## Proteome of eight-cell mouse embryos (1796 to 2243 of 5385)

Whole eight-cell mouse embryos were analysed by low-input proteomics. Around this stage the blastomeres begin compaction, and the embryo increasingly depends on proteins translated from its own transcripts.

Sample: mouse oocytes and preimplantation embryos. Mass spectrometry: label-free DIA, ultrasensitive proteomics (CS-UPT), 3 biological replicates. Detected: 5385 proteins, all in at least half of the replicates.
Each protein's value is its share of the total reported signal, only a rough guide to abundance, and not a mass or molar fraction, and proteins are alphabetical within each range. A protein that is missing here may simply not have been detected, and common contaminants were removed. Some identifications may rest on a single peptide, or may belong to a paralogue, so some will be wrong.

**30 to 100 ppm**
• Abraxas2, BRISC complex subunit Abraxas 2
• Acaa2, 3-ketoacyl-CoA thiolase, mitochondrial
• Acadl, Long-chain specific acyl-CoA dehydrogenase, mitochondrial
• Acads, Short-chain specific acyl-CoA dehydrogenase, mitochondrial
• Acbd5, Acyl-CoA-binding domain-containing protein 5
• Actl6a, Actin-like protein 6A
• Acyp1, Acylphosphatase-1
• Ado, 2-aminoethanethiol dioxygenase
• Agfg1, Arf-GAP domain and FG repeat-containing protein 1
• Ahsa2, Activator of 90 kDa heat shock protein ATPase homolog 2
• Aida, Axin interactor, dorsalization-associated protein
• Ak6, Adenylate kinase isoenzyme 6
• Akap4, A-kinase anchor protein 4
• Akr1b7, Aldo-keto reductase family 1 member B7
• Aldh1l1, Cytosolic 10-formyltetrahydrofolate dehydrogenase
• Alyref, THO complex subunit 4
• Amdhd2, N-acetylglucosamine-6-phosphate deacetylase
• Ampd2, AMP deaminase 2
• Ankrd10, Ankyrin repeat domain-containing protein 10
• Ankrd44, Serine/threonine-protein phosphatase 6 regulatory ankyrin repeat subunit B
• Anxa2, Annexin A2
• Apex1, DNA repair nuclease/redox regulator APEX1
• Apmap, Adipocyte plasma membrane-associated protein
• Arhgef16, Rho guanine nucleotide exchange factor 16
• Arhgef7, Rho guanine nucleotide exchange factor 7
• Arpc1a, Actin-related protein 2/3 complex subunit 1A
• Arpp19, cAMP-regulated phosphoprotein 19
• Arrdc1, Arrestin domain-containing protein 1
• Arvcf, Splicing regulator ARVCF
• Atad3a, ATPase family AAA domain-containing protein 3A
• Atg14, Beclin 1-associated autophagy-related key regulator
• Atg3, Ubiquitin-like-conjugating enzyme ATG3
• Atp2b1, Plasma membrane calcium-transporting ATPase 1
• Atp6ap1, V-type proton ATPase subunit S1
• Aven, Cell death regulator Aven
• Avl9, Late secretory pathway protein AVL9 homolog
• Bcl2l13, Bcl-2-like protein 13
• Bdh1, D-beta-hydroxybutyrate dehydrogenase, mitochondrial
• Bnip3l, BCL2/adenovirus E1B 19 kDa protein-interacting protein 3-like
• Bola1, BolA-like protein 1
• Bpnt1, 3'(2'),5'-bisphosphate nucleotidase 1
• Bzw2, eIF5-mimic protein 1
• C4b, Complement C4-B
• Cab39l, Calcium-binding protein 39-like
• Calcoco1, Calcium-binding and coiled-coil domain-containing protein 1
• Camsap1, Calmodulin-regulated spectrin-associated protein 1
• Cbx1, Chromobox protein homolog 1
• Ccdc50, Coiled-coil domain-containing protein 50
• Cd164l2, CD164 sialomucin-like 2 protein
• Cdc20, Cell division cycle protein 20 homolog
• Cdk11b, Cyclin-dependent kinase 11B
• Cenpv, Centromere protein V
• Cers2, Ceramide synthase 2
• Cfdp1, Craniofacial development protein 1
• Chchd2, Coiled-coil-helix-coiled-coil-helix domain-containing protein 2
• Chd4, Chromodomain-helicase-DNA-binding protein 4
• Chek1, Serine/threonine-protein kinase Chk1
• Cherp, Calcium homeostasis endoplasmic reticulum protein
• Chm, Rab proteins geranylgeranyltransferase component A 1
• Chmp1a, Charged multivesicular body protein 1a
• Chmp1b1, Charged multivesicular body protein 1B1
• Chmp2b, Charged multivesicular body protein 2b
• Ciao1, Probable cytosolic iron-sulfur protein assembly protein CIAO1
• Clpp, ATP-dependent Clp protease proteolytic subunit, mitochondrial
• Cmtr1, Cap-specific mRNA (nucleoside-2'-O-)-methyltransferase 1
• Cmtr2, Cap-specific mRNA (nucleoside-2'-O-)-methyltransferase 2
• Cnn3, Calponin-3
• Cnot2, CCR4-NOT transcription complex subunit 2
• Cnot9, CCR4-NOT transcription complex subunit 9
• Cog3, Conserved oligomeric Golgi complex subunit 3
• Cog4, Conserved oligomeric Golgi complex subunit 4
• Cops7b, COP9 signalosome complex subunit 7b
• Cox7a2l, Cytochrome c oxidase subunit 7A2-like, mitochondrial
• Cpne3, Copine-3
• Cpox, Oxygen-dependent coproporphyrinogen-III oxidase, mitochondrial
• Cpsf3, Cleavage and polyadenylation specificity factor subunit 3
• Cryz, Quinone oxidoreductase
• Csrp1, Cysteine and glycine-rich protein 1
• Dcps, m7GpppX diphosphatase
• Dctpp1, dCTP pyrophosphatase 1
• Dcxr, L-xylulose reductase
• Ddah1, N(G),N(G)-dimethylarginine dimethylaminohydrolase 1
• Ddhd1, Phospholipase DDHD1
• Ddx24, ATP-dependent RNA helicase DDX24
• Ddx39a, ATP-dependent RNA helicase DDX39A
• Ddx47, Probable ATP-dependent RNA helicase DDX47
• Denr, Density-regulated protein
• Derl1, Derlin-1
• Dhrs1, Dehydrogenase/reductase SDR family member 1
• Dhx30, ATP-dependent RNA helicase DHX30
• Diablo, Diablo IAP-binding mitochondrial protein
• Dip2b, Disco-interacting protein 2 homolog B
• Dlgap5, Disks large-associated protein 5
• Dnajc3, DnaJ homolog subfamily C member 3
• Dnajc9, DnaJ homolog subfamily C member 9
• Dnttip2, Deoxynucleotidyltransferase terminal-interacting protein 2
• Dohh, Deoxyhypusine hydroxylase
• Dtl, Denticleless protein homolog
• Dynll1, Dynein light chain 1, cytoplasmic
• Ebna1bp2, Probable rRNA-processing protein EBP2
• Edf1, Endothelial differentiation-related factor 1
• Ehd1, EH domain-containing protein 1
• Eif2b2, Translation initiation factor eIF2B subunit beta
• Elac2, Zinc phosphodiesterase ELAC protein 2
• Elavl1, ELAV-like protein 1
• Epb41l5, Band 4.1-like protein 5
• Eps15, Epidermal growth factor receptor substrate 15
• Erlin1, Erlin-1
• Erlin2, Erlin-2
• Ermp1, Endoplasmic reticulum metallopeptidase 1
• Esyt2, Extended synaptotagmin-2
• Etfdh, Electron transfer flavoprotein-ubiquinone oxidoreductase, mitochondrial
• Exosc10, Exosome complex component 10
• Ezh2, Histone-lysine N-methyltransferase EZH2
• Faah, Fatty-acid amide hydrolase 1
• Faf1, FAS-associated factor 1
• Faf2, FAS-associated factor 2
• Fam107b, Protein FAM107B
• Fam32a, Protein FAM32A
• Fam50a, Protein FAM50A
• Fen1, Flap endonuclease 1
• Flad1, FAD synthase
• Flnc, Filamin-C
• Fnbp1l, Formin-binding protein 1-like
• Focad, Focadhesin
• Fpgs, Folylpolyglutamate synthase, mitochondrial
• Fscn1, Fascin
• Fus, RNA-binding protein FUS
• Fut11, GDP-fucose protein O-fucosyltransferase 4
• Fxr2, RNA-binding protein FXR2
• Galnt12, Polypeptide N-acetylgalactosaminyltransferase 12
• Gar1, H/ACA ribonucleoprotein complex subunit 1
• Gatad2b, Transcriptional repressor p66-beta
• Gcat, 2-amino-3-ketobutyrate coenzyme A ligase, mitochondrial
• Gclc, Glutamate--cysteine ligase catalytic subunit
• Gga3, ADP-ribosylation factor-binding protein GGA3
• Gins3, DNA replication complex GINS protein PSF3
• Glce, D-glucuronyl C5-epimerase
• Gldc, Glycine dehydrogenase (decarboxylating), mitochondrial
• Gm2a, Ganglioside GM2 activator
• Gmfb, Glia maturation factor beta
• Gnai1, Guanine nucleotide-binding protein G(i) subunit alpha-1
• Gnai3, Guanine nucleotide-binding protein G(i) subunit alpha-3
• Gnas, Guanine nucleotide-binding protein G(s) subunit alpha isoforms short
• Gnl1, Guanine nucleotide-binding protein-like 1
• Gnl3, Guanine nucleotide-binding protein-like 3
• Gpd2, Glycerol-3-phosphate dehydrogenase, mitochondrial
• Gpx4, Phospholipid hydroperoxide glutathione peroxidase GPX4
• Gstk1, Glutathione S-transferase kappa 1
• Gulo, L-gulonolactone oxidase
• Hacd3, Very-long-chain (3R)-3-hydroxyacyl-CoA dehydratase 3
• Hadh, Hydroxyacyl-coenzyme A dehydrogenase, mitochondrial
• Hax1, HCLS1-associated protein X-1
• Hdhd2, Haloacid dehalogenase-like hydrolase domain-containing protein 2
• Hgh1, Protein HGH1 homolog
• Hid1, Protein HID1
• Hint2, Adenosine 5'-monophosphoramidase HINT2
• Hnrnpdl, Heterogeneous nuclear ribonucleoprotein D-like
• Hras, GTPase HRas
• Hsd17b12, Very-long-chain 3-oxoacyl-CoA reductase
• Hsdl2, Hydroxysteroid dehydrogenase-like protein 2
• Hspbp1, Hsp70-binding protein 1
• Iap, IgE-binding protein
• Ifit1, Antiviral innate immune response effector IFIT1
• Ifitm3, Interferon-induced transmembrane protein 3
• Igf2bp2, Insulin-like growth factor 2 mRNA-binding protein 2
• Ilf3, Interleukin enhancer-binding factor 3
• Imp4, U3 small nucleolar ribonucleoprotein protein IMP4
• Impa2, Inositol monophosphatase 2
• Ipo4, Importin-4
• Irgq, Immunity-related GTPase family Q protein
• Isoc1, Isochorismatase domain-containing protein 1
• Itgb1, Integrin beta-1
• Itsn1, Intersectin-1
• Kcmf1, E3 ubiquitin-protein ligase KCMF1
• Kdm1b, Lysine-specific histone demethylase 1B
• Kif20a, Kinesin-like protein KIF20A
• Kif22, Kinesin-like protein KIF22
• Kif5b, Kinesin-1 heavy chain
• Klc2, Kinesin light chain 2
• Lancl2, LanC-like protein 2
• Lars2, Probable leucine--tRNA ligase, mitochondrial
• Las1l, Ribosomal biogenesis protein LAS1L
• Limk2, LIM domain kinase 2
• Lrrc8e, Volume-regulated anion channel subunit LRRC8E
• Lsm8, U6 snRNA-associated Sm-like protein LSm8
• Lsr, Lipolysis-stimulated lipoprotein receptor
• Ltv1, Protein LTV1 homolog
• Macf1, Microtubule-actin cross-linking factor 1, isoforms 1/2/3/4
• Mad2l1bp, MAD2L1-binding protein
• Map4k5, Mitogen-activated protein kinase kinase kinase kinase 5
• Marcksl1, MARCKS-related protein
• Mcl1, Induced myeloid leukemia cell differentiation protein Mcl-1 homolog
• Mcmbp, Mini-chromosome maintenance complex-binding protein
• Mcts1, Malignant T-cell-amplified sequence 1
• Mcu, Calcium uniporter protein, mitochondrial
• Mdm4, Protein Mdm4
• Men1, Menin
• Mettl26, Methyltransferase-like 26
• Mfn1, Mitofusin-1
• Mia2, Melanoma inhibitory activity protein 2
• Micu2, Calcium uptake protein 2, mitochondrial
• Mindy3, Ubiquitin carboxyl-terminal hydrolase MINDY-3
• Mob1b/Mob1a, MOB kinase activator 1B
• Mogs, Mannosyl-oligosaccharide glucosidase
• Mon2, Protein MON2 homolog
• Mpc1, Mitochondrial pyruvate carrier 1
• Mpc2, Mitochondrial pyruvate carrier 2
• Mphosph8, M-phase phosphoprotein 8
• Mrpl22, Large ribosomal subunit protein uL22m
• Mrps14, Small ribosomal subunit protein uS14m
• Msra, Mitochondrial peptide methionine sulfoxide reductase
• Mta2, Metastasis-associated protein MTA2
• Mtfr2, Mitochondrial fission regulator 2
• Mthfd2, Bifunctional methylenetetrahydrofolate dehydrogenase/cyclohydrolase, mitochondrial
• Mtpap, Poly(A) RNA polymerase, mitochondrial
• Naa11, N-alpha-acetyltransferase 11
• Naxd, ATP-dependent (S)-NAD(P)H-hydrate dehydratase
• Ncald, Neurocalcin-delta
• Ncapd2, Condensin complex subunit 1
• Nceh1, Neutral cholesterol ester hydrolase 1
• Nck1, SH2/SH3 adapter protein Nck1
• Ndc1, Nucleoporin NDC1
• Ndufa8, NADH dehydrogenase [ubiquinone] 1 alpha subcomplex subunit 8
• Ndufaf4, NADH dehydrogenase [ubiquinone] 1 alpha subcomplex assembly factor 4
• Ndufaf7, Protein arginine methyltransferase NDUFAF7, mitochondrial
• Ndufb10, NADH dehydrogenase [ubiquinone] 1 beta subcomplex subunit 10
• Ndufb8, NADH dehydrogenase [ubiquinone] 1 beta subcomplex subunit 8, mitochondrial
• Ndufc2, NADH dehydrogenase [ubiquinone] 1 subunit C2
• Nek3, Serine/threonine-protein kinase Nek3
• Nf2, Merlin
• Nhlrc2, NHL repeat-containing protein 2
• Nipsnap3b, Protein NipSnap homolog 3B
• Nit2, Omega-amidase NIT2
• Nlrp9c, NACHT, LRR and PYD domains-containing protein 9C
• Nmt1, Glycylpeptide N-tetradecanoyltransferase 1
• Nob1, RNA-binding protein NOB1
• Nol9, Polynucleotide 5'-hydroxyl-kinase NOL9
• Nom1, Nucleolar MIF4G domain-containing protein 1
• Nop2, 28S rRNA (cytosine-C(5))-methyltransferase
• Nop58, Nucleolar protein 58
• Npc1, NPC intracellular cholesterol transporter 1
• Npl, N-acetylneuraminate lyase
• Nsun5, 28S rRNA (cytosine-C(5))-methyltransferase
• Ntmt1, N-terminal Xaa-Pro-Lys N-methyltransferase 1
• Nubpl, Iron-sulfur cluster transfer protein NUBPL
• Nudcd2, NudC domain-containing protein 2
• Nup155, Nuclear pore complex protein Nup155
• Nup88, Nuclear pore complex protein Nup88
• Nxf1, Nuclear RNA export factor 1
• Oat, Ornithine aminotransferase, mitochondrial
• Oaz3, Ornithine decarboxylase antizyme 3
• Odf2, Outer dense fiber protein 2
• Oosp1, Oocyte-secreted protein 1
• Opa3, Optic atrophy 3 protein homolog
• Otud6b, Deubiquitinase OTUD6B
• Pabpn1, Polyadenylate-binding protein 2
• Pak1, Serine/threonine-protein kinase PAK 1
• Pan2, PAN2-PAN3 deadenylation complex catalytic subunit Pan2
• Pard3, Partitioning defective 3 homolog
• Pcbd2, Pterin-4-alpha-carbinolamine dehydratase 2
• Pcyox1, Prenylcysteine oxidase 1
• Pdap1, 28 kDa heat- and acid-stable phosphoprotein
• Pdcd10, Programmed cell death protein 10
• Pdpr, Pyruvate dehydrogenase phosphatase regulatory subunit, mitochondrial
• Pelo, Protein pelota homolog
• Pelp1, Proline-, glutamic acid- and leucine-rich protein 1
• Pex1, Peroxisomal ATPase PEX1
• Pex26, Peroxisome assembly protein 26
• Pfdn6, Prefoldin subunit 6
• Pfkp, ATP-dependent 6-phosphofructokinase, platelet type
• Pigt, GPI-anchor transamidase component PIGT
• Pin4, Peptidyl-prolyl cis-trans isomerase NIMA-interacting 4
• Pla2g15, Lysosomal phospholipase A and acyltransferase
• Plat, Tissue-type plasminogen activator
• Pmpca, Mitochondrial-processing peptidase subunit alpha
• Pmpcb, Mitochondrial-processing peptidase subunit beta
• Pnp, Purine nucleoside phosphorylase
• Polr2a, DNA-directed RNA polymerase II subunit RPB1
• Polr2f, DNA-directed RNA polymerases I, II, and III subunit RPABC2
• Ppa2, Inorganic pyrophosphatase 2, mitochondrial
• Ppih, Peptidyl-prolyl cis-trans isomerase H
• Ppm1f, Protein phosphatase 1F
• Ppm1g, Protein phosphatase 1G
• Ppm1h, Protein phosphatase 1H
• Ppp1cc, Serine/threonine-protein phosphatase PP1-gamma catalytic subunit
• Ppp6r1, Serine/threonine-protein phosphatase 6 regulatory subunit 1
• Prmt1, Protein arginine N-methyltransferase 1
• Prpf3, U4/U6 small nuclear ribonucleoprotein Prp3
• Psmb3, Proteasome subunit beta type-3
• Psmg2, Proteasome assembly chaperone 2
• Ptbp3, Polypyrimidine tract-binding protein 3
• Ptms, Parathymosin
• Ptpn18, Tyrosine-protein phosphatase non-receptor type 18
• Pttg1, Securin
• Pus7, Pseudouridylate synthase 7 homolog
• Pwp1, Periodic tryptophan protein 1 homolog
• Pwp2, Periodic tryptophan protein 2 homolog
• Pygb, Glycogen phosphorylase, brain form
• Pym1, Partner of Y14 and mago
• Q9D937, Uncharacterized protein C11orf98 homolog
• Rab20, Ras-related protein Rab-20
• Rab27a, Ras-related protein Rab-27A
• Rap1b, Ras-related protein Rap-1b
• Rap1gds1, Rap1 GTPase-GDP dissociation stimulator 1
• Rbbp6, E3 ubiquitin-protein ligase RBBP6
• Rbbp7, Histone-binding protein RBBP7
• Rbm28, RNA-binding protein 28
• Rbm3, RNA-binding protein 3
• Rbm39, RNA-binding protein 39
• Rbm42, RNA-binding protein 42
• Rdh14, Retinol dehydrogenase 14
• Reep2, Receptor expression-enhancing protein 2
• Rer1, Protein RER1
• Rfc3, Replication factor C subunit 3
• Rictor, Rapamycin-insensitive companion of mTOR
• Rmdn1, Regulator of microtubule dynamics protein 1
• Rnf17, RING finger protein 17
• Rnf216, E3 ubiquitin-protein ligase RNF216
• Rnmt, mRNA cap guanine-N(7) methyltransferase
• Rock2, Rho-associated protein kinase 2
• Romo1, Reactive oxygen species modulator 1
• Rpa2, Replication protein A 32 kDa subunit
• Rpap3, RNA polymerase II-associated protein 3
• Rpe, Ribulose-phosphate 3-epimerase
• Rpl7l1, Large ribosomal subunit protein uL30-like 1
• Rpn2, Dolichyl-diphosphooligosaccharide--protein glycosyltransferase subunit 2
• Rprd1b, Regulation of nuclear pre-mRNA domain-containing protein 1B
• Rps21, Small ribosomal subunit protein eS21
• Rps24, Small ribosomal subunit protein eS24
• Rps6ka3, Ribosomal protein S6 kinase alpha-3
• Rras2, Ras-related protein R-Ras2
• Rrbp1, Ribosome-binding protein 1
• Rsl24d1, Probable ribosome biogenesis protein RLP24
• Sall4, Sal-like protein 4
• Sap18, Histone deacetylase complex subunit SAP18
• Sap30bp, SAP30-binding protein
• Sars2, Serine--tRNA ligase, mitochondrial
• Scamp5, Secretory carrier-associated membrane protein 5
• Sccpdh, Saccharopine dehydrogenase-like oxidoreductase
• Sco1, Protein SCO1 homolog, mitochondrial
• Sco2, Protein SCO2 homolog, mitochondrial
• Scyl2, SCY1-like protein 2
• Sdcbp, Syntenin-1
• Sec23ip, SEC23-interacting protein
• Sec61a1, Protein transport protein Sec61 subunit alpha isoform 1
• Sephs1, Selenide, water dikinase 1
• Septin11, Septin-11
• Septin2, Septin-2
• Sf3b1, Splicing factor 3B subunit 1
• Sgpl1, Sphingosine-1-phosphate lyase 1
• Sin3a, Paired amphipathic helix protein Sin3a
• Skic8, Superkiller complex protein 8
• Slc25a22, Mitochondrial glutamate carrier 1
• Sltm, SAFB-like transcription modulator
• Smarcd2, SWI/SNF-related matrix-associated actin-dependent regulator of chromatin subfamily D member 2
• Smchd1, Structural maintenance of chromosomes flexible hinge domain-containing protein 1
• Smim8, Small integral membrane protein 8
• Snap23, Synaptosomal-associated protein 23
• Snrpd1, Small nuclear ribonucleoprotein Sm D1
• Snrpe, Small nuclear ribonucleoprotein E
• Snw1, SNW domain-containing protein 1
• Snx27, Sorting nexin-27
• Snx8, Sorting nexin-8
• Son, Protein SON
• Sorbs1, Sorbin and SH3 domain-containing protein 1
• Spag9, C-Jun-amino-terminal kinase-interacting protein 4
• Spcs2, Signal peptidase complex subunit 2
• Spg7, Mitochondrial inner membrane m-AAA protease component paraplegin
• Srp9, Signal recognition particle 9 kDa protein
• Srsf10, Serine/arginine-rich splicing factor 10
• Stard13, StAR-related lipid transfer protein 13
• Stmn1, Stathmin
• Stom, Stomatin
• Stx5, Syntaxin-5
• Stxbp2, Syntaxin-binding protein 2
• Supt4h1a/Supt4h1b, Transcription elongation factor SPT4-A
• Supv3l1, ATP-dependent RNA helicase SUPV3L1, mitochondrial
• Taf7, Transcription initiation factor TFIID subunit 7
• Tax1bp1, Tax1-binding protein 1 homolog
• Tcf20, Transcription factor 20
• Tcof1, Treacle protein
• Tdp1, Tyrosyl-DNA phosphodiesterase 1
• Tdrd3, Tudor domain-containing protein 3
• Tdrkh, Tudor and KH domain-containing protein
• Tecr, Very-long-chain enoyl-CoA reductase
• Tex2, Testis-expressed protein 2
• Thrap3, Thyroid hormone receptor-associated protein 3
• Tial1, Nucleolysin TIAR
• Timd2, T-cell immunoglobulin and mucin domain-containing protein 2
• Timm10, Mitochondrial import inner membrane translocase subunit Tim10
• Timm17a, Mitochondrial import inner membrane translocase subunit Tim17-A
• Tiprl, TIP41-like protein
• Tjp1, Tight junction protein 1
• Tk2, Thymidine kinase 2, mitochondrial
• Tma7, Translation machinery-associated protein 7
• Tmco1, Calcium load-activated calcium channel
• Tmed4, Transmembrane emp24 domain-containing protein 4
• Tmem258, Dolichyl-diphosphooligosaccharide--protein glycosyltransferase subunit TMEM258
• Tmem30a, Cell cycle control protein 50A
• Tnfaip8, Tumor necrosis factor alpha-induced protein 8
• Tnks1bp1, 182 kDa tankyrase-1-binding protein
• Tomm40, Mitochondrial import receptor subunit TOM40 homolog
• Tonsl, Tonsoku-like protein
• Tprg1l, Tumor protein p63-regulated gene 1-like protein
• Tra2b, Transformer-2 protein homolog beta
• Trafd1, TRAF-type zinc finger domain-containing protein 1
• Trappc11, Trafficking protein particle complex subunit 11
• Tsg101, Tumor susceptibility gene 101 protein
• Tsn, Translin
• Ttc5, Tetratricopeptide repeat protein 5
• Ttk, Dual specificity protein kinase TTK
• Ttyh3, Protein tweety homolog 3
• Txlna, Alpha-taxilin
• Txndc9, Thioredoxin domain-containing protein 9
• Tyms, Thymidylate synthase
• U2surp, U2 snRNP-associated SURP motif-containing protein
• Ubac1, Ubiquitin-associated domain-containing protein 1
• Ubap2, Ubiquitin-associated protein 2
• Ube2t, Ubiquitin-conjugating enzyme E2 T
• Ube4b, Ubiquitin conjugation factor E4 B
• Ublcp1, Ubiquitin-like domain-containing CTD phosphatase 1
• Ubr3, E3 ubiquitin-protein ligase UBR3
• Ufsp2, Ufm1-specific protease 2
• Ulk1, Serine/threonine-protein kinase ULK1
• Unc45a, Protein unc-45 homolog A
• Uqcr10, Cytochrome b-c1 complex subunit 9
• Use1, Vesicle transport protein USE1
• Usp16, Ubiquitin carboxyl-terminal hydrolase 16
• Usp28, Ubiquitin carboxyl-terminal hydrolase 28
• Vamp3, Vesicle-associated membrane protein 3
• Vamp8, Vesicle-associated membrane protein 8
• Vkorc1, Vitamin K epoxide reductase complex subunit 1
• Vps11, Vacuolar protein sorting-associated protein 11 homolog
• Vps51, Vacuolar protein sorting-associated protein 51 homolog
• Vwa8, von Willebrand factor A domain-containing protein 8
• Wars2, Tryptophan--tRNA ligase, mitochondrial
• Wbp11, WW domain-binding protein 11
• Wdr43, WD repeat-containing protein 43
• Wipf2, WAS/WASL-interacting protein family member 2
• Xpo5, Exportin-5
• Ybx2, Y-box-binding protein 2
• Zc3h6, Zinc finger CCCH domain-containing protein 6
• Zdhhc7, Palmitoyltransferase ZDHHC7
• Zfand5, AN1-type zinc finger protein 5
• Znf638, Zinc finger protein 638
• Znf706, Zinc finger protein 706
• Znf771, Zinc finger protein 771